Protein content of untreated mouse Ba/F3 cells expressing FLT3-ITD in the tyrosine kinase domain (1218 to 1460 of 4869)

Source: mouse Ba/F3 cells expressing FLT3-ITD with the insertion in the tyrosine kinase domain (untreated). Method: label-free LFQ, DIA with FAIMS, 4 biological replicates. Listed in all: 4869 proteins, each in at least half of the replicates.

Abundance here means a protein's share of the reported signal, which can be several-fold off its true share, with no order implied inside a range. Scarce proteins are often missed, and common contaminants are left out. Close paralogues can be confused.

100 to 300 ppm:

| symbol | accession | description |
| --- | --- | --- |
| Acaa1a | Q921H8 | 3-ketoacyl-CoA thiolase A, peroxisomal |
| Acyp1 | P56376 | Acylphosphatase-1 |
| Afg2a | Q3UMC0 | ATPase family gene 2 protein homolog A |
| Afg3l2 | Q8JZQ2 | Mitochondrial inner membrane m-AAA protease component AFG3L2 |
| Agps | Q8C0I1 | Alkyldihydroxyacetonephosphate synthase, peroxisomal |
| Aimp2 | Q8R010 | Aminoacyl tRNA synthase complex-interacting multifunctional protein 2 |
| Akr1a1 | Q9JII6 | Aldo-keto reductase family 1 member A1 |
| Akr7a2 | Q8CG76 | Aflatoxin B1 aldehyde reductase member 2 |
| Aldh16a1 | Q571I9 | Aldehyde dehydrogenase family 16 member A1 |
| Ampd2 | Q9DBT5 | AMP deaminase 2 |
| Ankrd17 | Q99NH0 | Ankyrin repeat domain-containing protein 17 |
| Arf6 | P62331 | ADP-ribosylation factor 6 |
| Arfip1 | G5E8V9 | Arfaptin-1 |
| Arl3 | Q9WUL7 | ADP-ribosylation factor-like protein 3 |
| Ascc3 | E9PZJ8 | Activating signal cointegrator 1 complex subunit 3 |
| Asl | Q91YI0 | Argininosuccinate lyase |
| Atp5mg | Q9CPQ8 | ATP synthase F(0) complex subunit g, mitochondrial |
| Atp5po | Q9DB20 | ATP synthase peripheral stalk subunit OSCP, mitochondrial |
| Bcap29 | Q61334 | B-cell receptor-associated protein 29 |
| Bcap31 | Q61335 | B-cell receptor-associated protein 31 |
| Blvra | Q9CY64 | Biliverdin reductase A |
| Bms1 | Q6PGF5 | BMS1 homolog, ribosome assembly protein (Yeast) |
| Bri3bp | Q8BXV2 | BRI3-binding protein |
| Btaf1 | E9QAE3 | B-TFIID TATA-box binding protein associated factor 1 |
| Btf3l4 | Q9CQH7 | Transcription factor BTF3 homolog 4 |
| Bzw1 | Q9CQC6 | eIF5-mimic protein 2 |
| Casp8 | O89110 | Caspase-8 |
| Ccar2 | Q8VDP4 | Cell cycle and apoptosis regulator protein 2 |
| Cdk11b | P24788 | Cyclin-dependent kinase 11B |
| Cers2 | Q924Z4 | Ceramide synthase 2 |
| Chmp4b | Q9D8B3 | Charged multivesicular body protein 4b |
| Clta | O08585 | Clathrin light chain A |
| Cmas | Q99KK2 | N-acylneuraminate cytidylyltransferase |
| Copg2 | Q9QXK3 | Coatomer subunit gamma-2 |
| Cops5 | O35864 | COP9 signalosome complex subunit 5 |
| Coro7 | Q9D2V7 | Coronin-7 |
| Cox17 | P56394 | Cytochrome c oxidase copper chaperone |
| Cpox | P36552 | Oxygen-dependent coproporphyrinogen-III oxidase, mitochondrial |
| Cpsf1 | Q9EPU4 | Cleavage and polyadenylation specificity factor subunit 1 |
| Csnk2b | P67871 | Casein kinase II subunit beta |
| Cstf2 | Q8BIQ5 | Cleavage stimulation factor subunit 2 |
| Ctsa | P16675 | Lysosomal protective protein |
| Dap3 | Q9ER88 | Small ribosomal subunit protein mS29 |
| Dcps | Q9DAR7 | m7GpppX diphosphatase |
| Dctn1 | O08788 | Dynactin subunit 1 |
| Ddx23 | D3Z0M9 | Probable ATP-dependent RNA helicase DDX23 |
| Ddx56 | Q9D0R4 | Probable ATP-dependent RNA helicase DDX56 |
| Dis3 | Q9CSH3 | Exosome complex exonuclease RRP44 |
| Dlg1 | Q811D0 | Disks large homolog 1 |
| Dnajc3 | Q91YW3 | DnaJ homolog subfamily C member 3 |
| Dnph1 | Q80VJ3 | 5-hydroxymethyl-dUMP N-hydrolase |
| Eci1 | P42125 | Enoyl-CoA delta isomerase 1, mitochondrial |
| Edc3 | Q8K2D3 | Enhancer of mRNA-decapping protein 3 |
| Edf1 | Q9JMG1 | Endothelial differentiation-related factor 1 |
| Ehd4 | Q9EQP2 | EH domain-containing protein 4 |
| Eif1ad | Q3THJ3 | Probable RNA-binding protein EIF1AD |
| Eif2b3 | B1AUN3 | Translation initiation factor eIF2B subunit gamma |
| Elac2 | Q80Y81 | Zinc phosphodiesterase ELAC protein 2 |
| Elp2 | Q91WG4 | Elongator complex protein 2 |
| Eml2 | Q7TNG5 | Echinoderm microtubule-associated protein-like 2 |
| Epb41 | P48193 | Protein 4.1 |
| Erap1 | Q9EQH2 | Endoplasmic reticulum aminopeptidase 1 |
| Erp29 | P57759 | Endoplasmic reticulum resident protein 29 |
| Ethe1 | Q9DCM0 | Persulfide dioxygenase ETHE1, mitochondrial |
| Fads1 | Q920L1 | Acyl-CoA (8-3)-desaturase |
| Fkbp2 | P45878 | Peptidyl-prolyl cis-trans isomerase FKBP2 |
| FLT3_WT | FLT3_WT |  |
| Fmnl1 | Q9JL26 | Formin-like protein 1 |
| Frg1 | P97376 | Protein FRG1 |
| Fxr1 | Q61584 | RNA-binding protein FXR1 |
| Fxyd5 | P97808 | FXYD domain-containing ion transport regulator 5 |
| Gemin5 | E9PUU4 | Gem-associated protein 5 |
| Gnas | P63094 | Guanine nucleotide-binding protein G(s) subunit alpha isoforms short |
| Gnl3 | Q8CI11 | Guanine nucleotide-binding protein-like 3 |
| Gpx1 | P11352 | Glutathione peroxidase 1 |
| Gtpbp1 | O08582 | GTP-binding protein 1 |
| Hdgfl2 | Q3UMU9 | Hepatoma-derived growth factor-related protein 2 |
| Heatr3 | Q8BQM4 | HEAT repeat-containing protein 3 |
| Hells | Q60848 | Lymphocyte-specific helicase |
| Herc4 | Q6PAV2 | Probable E3 ubiquitin-protein ligase HERC4 |
| Impa1 | O55023 | Inositol monophosphatase 1 |
| Impa2 | Q91UZ5 | Inositol monophosphatase 2 |
| Inpp5d | Q9ES52 | Phosphatidylinositol 3,4,5-trisphosphate 5-phosphatase 1 |
| Ints1 | Q6P4S8 | Integrator complex subunit 1 |
| Ints3 | Q7TPD0 | Integrator complex subunit 3 |
| Ipo4 | Q8VI75 | Importin-4 |
| Ipo9 | Q91YE6 | Importin-9 |
| Kdm3b | Q6ZPY7 | Lysine-specific demethylase 3B |
| Kif2a | P28740 | Kinesin-like protein KIF2A |
| Ktn1 | F8VQC7 | Kinectin 1 |
| Lrrc47 | Q505F5 | Leucine-rich repeat-containing protein 47 |
| Lsm14a | Q8K2F8 | Protein LSM14 homolog A |
| Map2k4 | P47809 | Dual specificity mitogen-activated protein kinase kinase 4 |
| Mapre1 | Q61166 | Microtubule-associated protein RP/EB family member 1 |
| Mcmbp | Q8R3C0 | Mini-chromosome maintenance complex-binding protein |
| Mcu | Q3UMR5 | Calcium uniporter protein, mitochondrial |
| Mesd | Q9ERE7 | LRP chaperone MESD |
| Mlec | Q6ZQI3 | Malectin |
| Mlkl | Q9D2Y4 | Mixed lineage kinase domain-like protein |
| Mre11 | Q61216 | Double-strand break repair protein MRE11 |
| Mrpl37 | Q921S7 | Large ribosomal subunit protein mL37 |
| Mrps34 | Q9JIK9 | Small ribosomal subunit protein mS34 |
| Mthfd2 | P18155 | Bifunctional methylenetetrahydrofolate dehydrogenase/cyclohydrolase, mitochondrial |
| Naa25 | Q8BWZ3 | N-alpha-acetyltransferase 25, NatB auxiliary subunit |
| Naglu | O88325 | Alpha-N-acetylglucosaminidase |
| Naxe | Q8K4Z3 | NAD(P)H-hydrate epimerase |
| Ncapg | E9PWG6 | Non-SMC condensin I complex, subunit G |
| Nckap1l | Q8K1X4 | Nck-associated protein 1-like |
| Ndufa9 | Q9DC69 | NADH dehydrogenase [ubiquinone] 1 alpha subcomplex subunit 9, mitochondrial |
| Nin | Q61043 | Ninein |
| Nip7 | Q9CXK8 | 60S ribosome subunit biogenesis protein NIP7 homolog |
| Nop14 | Q8R3N1 | Nucleolar protein 14 |
| Npepl1 | Q6NSR8 | Probable aminopeptidase NPEPL1 |
| Nrdc | Q8BHG1 | Nardilysin |
| Nudcd1 | Q6PIP5 | NudC domain-containing protein 1 |
| Nup160 | Q9Z0W3 | Nuclear pore complex protein Nup160 |
| Nup214 | Q80U93 | Nuclear pore complex protein Nup214 |
| Nxf1 | Q99JX7 | Nuclear RNA export factor 1 |
| Pacsin2 | Q9WVE8 | Protein kinase C and casein kinase substrate in neurons protein 2 |
| Padi4 | Q9Z183 | Protein-arginine deiminase type-4 |
| Pcca | Q91ZA3 | Propionyl-CoA carboxylase alpha chain, mitochondrial |
| Pdcd10 | Q8VE70 | Programmed cell death protein 10 |
| Pdcd5 | P56812 | Programmed cell death protein 5 |
| Pdk3 | Q922H2 | [Pyruvate dehydrogenase (acetyl-transferring)] kinase isozyme 3, mitochondrial |
| Pdlim1 | O70400 | PDZ and LIM domain protein 1 |
| Pfdn1 | Q9CWM4 | Prefoldin subunit 1 |
| Pfdn2 | O70591 | Prefoldin subunit 2 |
| Pfdn6 | Q03958 | Prefoldin subunit 6 |
| Phpt1 | Q9DAK9 | 14 kDa phosphohistidine phosphatase |
| Picalm | Q7M6Y3 | Phosphatidylinositol-binding clathrin assembly protein |
| Pigs | Q6PD26 | GPI-anchor transamidase component PIGS |
| Plek | Q9JHK5 | Pleckstrin |
| Ppa2 | Q91VM9 | Inorganic pyrophosphatase 2, mitochondrial |
| Ppp2r1b | Q7TNP2 | Serine/threonine-protein phosphatase 2A 65 kDa regulatory subunit A beta isoform |
| Ppp4c | P97470 | Serine/threonine-protein phosphatase 4 catalytic subunit |
| Prkcd | P28867 | Protein kinase C delta type |
| Prpf3 | Q922U1 | U4/U6 small nuclear ribonucleoprotein Prp3 |
| Prpsap2 | Q8R574 | Phosphoribosyl pyrophosphate synthase-associated protein 2 |
| Psip1 | Q99JF8 | PC4 and SFRS1-interacting protein |
| Psmb8 | P28063 | Proteasome subunit beta type-8 |
| Ptgs1 | P22437 | Prostaglandin G/H synthase 1 |
| Ptrh2 | Q8R2Y8 | Peptidyl-tRNA hydrolase 2, mitochondrial |
| Rab10 | P61027 | Ras-related protein Rab-10 |
| Rab21 | P35282 | Ras-related protein Rab-21 |
| Rcn1 | Q05186 | Reticulocalbin-1 |
| Rdh11 | Q9QYF1 | Retinol dehydrogenase 11 |
| Rfc1 | P35601 | Replication factor C subunit 1 |
| Rhog | P84096 | Rho-related GTP-binding protein RhoG |
| Rhox5 | P52651 | Homeobox protein Rhox5 |
| Rnf213 | E9Q555 | E3 ubiquitin-protein ligase RNF213 |
| Rprd1b | Q9CSU0 | Regulation of nuclear pre-mRNA domain-containing protein 1B |
| Rps29 | P62274 | Small ribosomal subunit protein uS14 |
| Safb2 | Q80YR5 | Scaffold attachment factor B2 |
| Samm50 | Q8BGH2 | Sorting and assembly machinery component 50 homolog |
| Samsn1 | P57725 | SAM domain-containing protein SAMSN-1 |
| Sap18 | O55128 | Histone deacetylase complex subunit SAP18 |
| Scfd1 | Q8BRF7 | Sec1 family domain-containing protein 1 |
| Sdcbp | O08992 | Syntenin-1 |
| Sec13 | Q9D1M0 | Protein SEC13 homolog |
| Sec22b | O08547 | Vesicle-trafficking protein SEC22b |
| Sec24c | G3X972 | SEC24 homolog C, COPII coat complex component |
| Sec61b | Q9CQS8 | Protein transport protein Sec61 subunit beta |
| Sfxn3 | Q91V61 | Sideroflexin-3 |
| Sgta | Q8BJU0 | Small glutamine-rich tetratricopeptide repeat-containing protein alpha |
| Sh3bgrl | Q9JJU8 | Adapter Sh3bgrl |
| Sin3a | Q60520 | Paired amphipathic helix protein Sin3a |
| Sipa1l1 | Q8C0T5 | Signal-induced proliferation-associated 1-like protein 1 |
| Snw1 | Q9CSN1 | SNW domain-containing protein 1 |
| Snx5 | Q9D8U8 | Sorting nexin-5 |
| Srsf2 | Q62093 | Serine/arginine-rich splicing factor 2 |
| Suclg1 | Q9WUM5 | Succinate--CoA ligase [ADP/GDP-forming] subunit alpha, mitochondrial |
| Sugt1 | Q9CX34 | Protein SGT1 homolog |
| Sumo1 | P63166 | Small ubiquitin-related modifier 1 |
| Tarbp1 | E9Q368 | tRNA (guanosine(18)-2'-O)-methyltransferase TARBP1 |
| Tbc1d10b | Q8BHL3 | TBC1 domain family member 10B |
| Tbca | P48428 | Tubulin-specific chaperone A |
| Tbcd | Q8BYA0 | Tubulin-specific chaperone D |
| Tial1 | P70318 | Nucleolysin TIAR |
| Timm50 | Q9D880 | Mitochondrial import inner membrane translocase subunit TIM50 |
| Tm9sf2 | P58021 | Transmembrane 9 superfamily member 2 |
| Trip13 | Q3UA06 | Pachytene checkpoint protein 2 homolog |
| Uap1l1 | Q3TW96 | UDP-N-acetylhexosamine pyrophosphorylase-like protein 1 |
| Ube2o | Q6ZPJ3 | (E3-independent) E2 ubiquitin-conjugating enzyme UBE2O |
| Ubr2 | Q6WKZ8 | E3 ubiquitin-protein ligase UBR2 |
| Uqcrb | Q9D855 | Cytochrome b-c1 complex subunit 7 |
| Urod | P70697 | Uroporphyrinogen decarboxylase |
| Usp10 | P52479 | Ubiquitin carboxyl-terminal hydrolase 10 |
| Utp4 | Q8R2N2 | U3 small nucleolar RNA-associated protein 4 homolog |
| Vapb | Q9QY76 | Vesicle-associated membrane protein-associated protein B |
| Wdfy4 | E9Q2M9 | WD repeat- and FYVE domain-containing protein 4 |
| Wdr26 | Q8C6G8 | WD repeat-containing protein 26 |
| Wdr74 | Q8VCG3 | WD repeat-containing protein 74 |
| Xpo7 | Q9EPK7 | Exportin-7 |

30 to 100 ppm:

| gene | accession | protein |
| --- | --- | --- |
| Acad9 | Q8JZN5 | Complex I assembly factor ACAD9, mitochondrial |
| Acads | Q07417 | Short-chain specific acyl-CoA dehydrogenase, mitochondrial |
| Acap1 | Q8K2H4 | Arf-GAP with coiled-coil, ANK repeat and PH domain-containing protein 1 |
| Ak3 | Q9WTP7 | GTP:AMP phosphotransferase AK3, mitochondrial |
| Ankfy1 | Q810B6 | Rabankyrin-5 |
| Anxa11 | P97384 | Annexin A11 |
| Atp6v1e1 | P50518 | V-type proton ATPase subunit E 1 |
| Bag2 | Q91YN9 | BAG family molecular chaperone regulator 2 |
| Bckdha | P50136 | 2-oxoisovalerate dehydrogenase subunit alpha, mitochondrial |
| Cycs | P62897 | Cytochrome c, somatic |
| Fads2 | Q9Z0R9 | Acyl-CoA 6-desaturase |
| Fdxr | Q61578 | NADPH:adrenodoxin oxidoreductase, mitochondrial |
| Fndc3a | Q8BX90 | Fibronectin type-III domain-containing protein 3A |
| Fxn | O35943 | Frataxin, mitochondrial |
| Gfpt1 | P47856 | Glutamine--fructose-6-phosphate aminotransferase [isomerizing] 1 |
| Glb1 | P23780 | Beta-galactosidase |
| Grk2 | Q99MK8 | Beta-adrenergic receptor kinase 1 |
| Hspa4l | P48722 | Heat shock 70 kDa protein 4L |
| Ilk | O55222 | Scaffold protein ILK |
| Itgb2 | P11835 | Integrin beta-2 |
| Map1s | Q8C052 | Microtubule-associated protein 1S |
| Map2k2 | Q63932 | Dual specificity mitogen-activated protein kinase kinase 2 |
| Med12 | A2AGH6 | Mediator of RNA polymerase II transcription subunit 12 |
| Mical1 | Q8VDP3 | [F-actin]-monooxygenase MICAL1 |
| Ncln | Q8VCM8 | BOS complex subunit NCLN |
| Nup153 | E9Q3G8 | Nuclear pore complex protein Nup153 |
| Pnn | O35691 | Pinin |
| Pola1 | P33609 | DNA polymerase alpha catalytic subunit |
| Pold2 | O35654 | DNA polymerase delta subunit 2 |
| Polr1c | P52432 | DNA-directed RNA polymerases I and III subunit RPAC1 |
| Psmb3 | Q9R1P1 | Proteasome subunit beta type-3 |
| Pwp1 | Q99LL5 | Periodic tryptophan protein 1 homolog |
| Rab44 | Q8CB87 | Ras-related protein Rab-44 |
| Ranbp3 | Q9CT10 | Ran-binding protein 3 |
| Rbm12 | Q8R4X3 | RNA-binding protein 12 |
| Rpf2 | Q9JJ80 | Ribosome production factor 2 homolog |
| Slc25a1 | Q8JZU2 | Tricarboxylate transport protein, mitochondrial |
| Sltm | Q8CH25 | SAFB-like transcription modulator |
| Snx3 | O70492 | Sorting nexin-3 |
| Stat5b | P42232 | Signal transducer and activator of transcription 5B |
| Strn | O55106 | Striatin |
| Supt5h | O55201 | Transcription elongation factor SPT5 |
| Tmed9 | Q99KF1 | Transmembrane emp24 domain-containing protein 9 |
| Tsfm | Q9CZR8 | Elongation factor Ts, mitochondrial |
| Ubqln1 | Q8R317 | Ubiquilin-1 |
| Ubqln2 | Q9QZM0 | Ubiquilin-2 |
| Ugp2 | Q91ZJ5 | UTP--glucose-1-phosphate uridylyltransferase |
| Usp19 | Q3UJD6 | Ubiquitin carboxyl-terminal hydrolase 19 |
| Vav1 | P27870 | Proto-oncogene vav |
| Vdac3 | Q60931 | Non-selective voltage-gated ion channel VDAC3 |